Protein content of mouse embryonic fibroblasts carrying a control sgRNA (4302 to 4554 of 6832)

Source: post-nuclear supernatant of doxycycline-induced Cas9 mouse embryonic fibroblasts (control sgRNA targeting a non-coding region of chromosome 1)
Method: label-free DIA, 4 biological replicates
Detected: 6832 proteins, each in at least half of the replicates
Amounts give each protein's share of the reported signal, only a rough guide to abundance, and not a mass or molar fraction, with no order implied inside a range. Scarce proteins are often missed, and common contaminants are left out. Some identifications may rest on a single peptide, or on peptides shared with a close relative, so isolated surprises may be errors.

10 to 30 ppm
gene	protein_id
Aagab	Q8R2R3
Aars2	Q14CH7
Abhd14b	Q8VCR7
Abl2	Q4JIM5
Adam17	Q9Z0F8
Ankrd28	Q505D1
Atp6v1d	P57746
Brd9	Q3UQU0
Cbx4	O55187
Ccdc88a	Q5SNZ0
Cdca2	Q14B71
Churc1	Q6DG52
Cln5	Q3UMW8
Cog3	Q8CI04
Coq6	Q8R1S0
Coro7	Q9D2V7
Cpq	Q9WVJ3
Cyp1b1	Q64429
Ddx55	Q6ZPL9
Depdc7	Q91WS7
Dmac1	Q9CQ00
Dnajc5	P60904
Dph2	Q9CR25
Eefsec	Q9JHW4
Ergic3	Q9CQE7
Fignl1	Q8BPY9
Gabpb2	P81069
Galnt4	O08832
Garre1	Q8C5X1
Ggps1	Q9WTN0
Gm21698	A0A087WQP8
Gm55359	A0A2I3BQS8
Gmeb1	Q9JL60
Gne	Q91WG8
Golga1	Q9CW79
Golm2	Q6P2L7
Gramd4	Q8CB44
Hint2	Q9D0S9
Hip1r	Q9JKY5
Igf1r	Q60751
Jun	P05627
Kif21a	Q9QXL2
Letmd1	Q924L1
Lias	Q99M04
Lpgat1	Q91YX5
Lsm1	Q8VC85
Ltbp3	Q61810
Maip1	Q8BHE8
Map1lc3b	Q9CQV6
Map2k7	Q8CE90
Med6	Q921D4
Mical2	Q8BML1
Mme	Q61391
Mrpl48	Q8JZS9
Mterf3	Q8R3J4
Mtmr12	Q80TA6
Mtmr9	Q9Z2D0
Mtres1	Q9CQF4
Nherf2	Q9JHL1
Nhlrc3	Q8CCH2
Nmi	O35309
Oxr1	Q4KMM3
Pard3	Q99NH2
Pggt1b	Q8BUY9
Pip4p1	Q3TWL2
Plcd3	Q8K2J0
Polrmt	Q8BKF1
Ppan	Q91YU8
Rab27b	Q99P58
Rab39b	Q8BHC1
Rasal2	E9PW37
Rbm5	Q91YE7
Relch	Q148V7
Rps6kb1	Q8BSK8
Rrp7a	Q9D1C9
Rufy1	Q8BIJ7
Scarb2	O35114
Scrn2	Q8VCA8
Sidt2	Q8CIF6
Sil1	Q9EPK6
Sirt2	Q8VDQ8
Smad3	Q8BUN5
Smc5	Q8CG46
Smg5	Q6ZPY2
Smg7	Q5RJH6
Snx16	Q8C080
Srpk2	O54781
Stx6	Q9JKK1
Synj2	Q9D2G5
Tefm	Q5SSK3
Tigar	Q8BZA9
Timm22	Q9CQ85
Tsen15	Q8R3W5
Ttc4	Q8R3H9
Tulp3	O88413
Txnrd2	Q9JLT4
Utp23	Q9CX11
Vangl1	Q80Z96
Wasf1	Q8R5H6
Wdr13	Q91V09
Wdr45b	Q9CR39
Yju2	Q9D6J3
Zbtb8os	Q505B7
Znf771	Q8BJ90

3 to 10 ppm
gene_name	protein_id
Abcd1	P48410
Abhd6	Q8R2Y0
Adck1	Q9D0L4
Afg1l	Q3V384
Ahctf1	Q8CJF7
Akirin2	B1AXD8
Akr1b8	P45377
Ankrd50	A6H6J9
Arl6ip1	Q9JKW0
Atf7ip	Q7TT18
Atpaf1	Q811I0
Atpaf2	Q91YY4
Atrx	Q61687
Banf1	O54962
Bet1	O35623
Bphl	Q8R164
Brap	Q99MP8
Ca13	Q9D6N1
Calcoco1	Q8CGU1
Casc3	Q8K3W3
Cavin4	A2AMM0
Ccn4	O54775
Ccnh	Q61458
Cdh3	P10287
Cirbp	P60824
Cnot4	Q8BT14
Cnot7	Q60809
Col16a1	Q8BLX7
Coq4	Q8BGB8
Cox7a2	P48771
Crlf1	Q9JM58
Ctdspl2	Q8BG15
Dctn5	Q9QZB9
Ddx41	Q91VN6
Desi2	Q9D291
Dgcr8	Q9EQM6
Dgkh	D3YXJ0
Dhcr24	Q8VCH6
Dhps	Q3TXU5
Dlg5	E9Q9R9
Dnajc19	Q9CQV7
Dock9	Q8BIK4
Dph6	Q9CQ28
DSCC1	Q14AI0
Ears2	Q9CXJ1
Eef1akmt4	P0DPE0
Eogt	Q8BYW9
Eps8	Q08509
Etv6	P97360
F11r	O88792
Fam210a	Q8BGY7
Fastkd5	Q7TMV3
Fig4	Q91WF7
Fn3krp	Q8K274
Galnt10	Q6P9S7
Gmnn	O88513
Golga7	Q91W53
Golm1	Q91XA2
Gpc1	Q9QZF2
Gpd1l	Q3ULJ0
Gpr107	Q8BUV8
Guk1	Q64520
Haus7	Q8BKT8
Hdhd3	Q9CYW4
Hmmr	Q00547
Hsdl1	Q8BTX9
Htatip2	Q9Z2G9
Ikbkg	O88522
Isg20	Q9JL16
Katna1	Q9WV86
Katnb1	Q8BG40
Kifc1	Q9QWT9
Knl1	Q66JQ7
Ldb3	Q9JKS4
Lemd2	Q6DVA0
Lipe	P54310
Lztfl1	Q9JHQ5
Med8	Q9D7W5
Mettl14	Q3UIK4
Mocs3	A2BDX3
Mprip	P97434
Mrpl54	Q9CPW3
Mtcl2	E1U8D0
Ndufaf5	A2APY7
Ngrn	Q99KS2
Nit1	Q8VDK1
Nmnat1	Q9EPA7
Npc1	O35604
Nr2c2ap	Q3TV70
Ntan1	Q64311
Nudt16	Q6P3D0
Or2a51	Q8VFS3
Orc6	Q9WUJ8
Osbpl1a	Q91XL9
P3h3	Q8CG70
Parl	Q5XJY4
Pcgf2	P23798
Pet117	P0DJF2
Pex6	Q99LC9
Phf10	Q9D8M7
Pisd	Q8BSF4
Pole4	Q9CQ36
Ppp2r5a	Q6PD03
Prepl	Q8C167
Psmg4	P0C7N9
Q9CWU4	Q9CWU4
Rab24	P35290
Rabepk	Q8VCH5
Rad51ap1	Q8C551
Ralgapb	Q8BQZ4
Raph1	F2Z3U3
Rbl1	Q64701
Rbm28	Q8CGC6
Reep3	Q99KK1
Reps1	O54916
Ripk2	P58801
Scamp2	Q9ERN0
Setd1a	E9PYH6
Slc25a30	Q9CR58
Slc35a3	Q8R1T4
Slc39a11	Q8BWY7
Slc5a3	Q9JKZ2
Snx15	Q91WE1
Spout1	Q3UHX9
Stambp	Q9CQ26
Stat2	Q9WVL2
Steap2	Q8BWB6
Taf5	Q8C092
Tapt1	Q4VBD2
Tax1bp1	Q3UKC1
Tbcel	Q8C5W3
Them6	Q80ZW2
Timm8a1	Q9WVA2
Timm9	Q9WV98
Tmem65	Q4VAE3
Tpmt	O55060
Trp53rka	Q5U452
Twsg1	Q9EP52
Ube2d1	P61080
Ubiad1	Q9DC60
Ubr3	Q5U430
Usp33	Q8R5K2
Usp46/Usp12	P62069
Utp6	Q8VCY6
Vps37b	Q8R0J7
Xab2	Q9DCD2
Zcchc17	Q9ESX4
Zeb1	Q64318
Znf330	Q922H9